## Atp5f1 – ATP synthase F(0) complex subunit B1, mitochondrial in Mus musculus [Q5I0W0]

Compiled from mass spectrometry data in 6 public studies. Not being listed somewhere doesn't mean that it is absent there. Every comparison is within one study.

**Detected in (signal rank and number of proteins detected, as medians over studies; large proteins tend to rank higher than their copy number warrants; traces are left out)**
• muscle — no. 240 of 3500 (1 study)
• Hepa 1-6 cells — no. 460 of 4500 (1 study)
• NSC-34 cells — no. 620 of 6300 (1 study)
• N9 microglia — no. 640 of 6300 (1 study)
• MH22a cells — no. 670 of 6300 (1 study)
• cortical astrocytes — no. 700 of 6500 (1 study)
• ML-1 cells — no. 1300 of 7000 (1 study)

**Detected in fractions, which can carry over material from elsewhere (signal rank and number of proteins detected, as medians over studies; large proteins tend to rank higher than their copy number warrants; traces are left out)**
• hippocampus, autophagic vesicles — no. 39 of 1800 (1 study)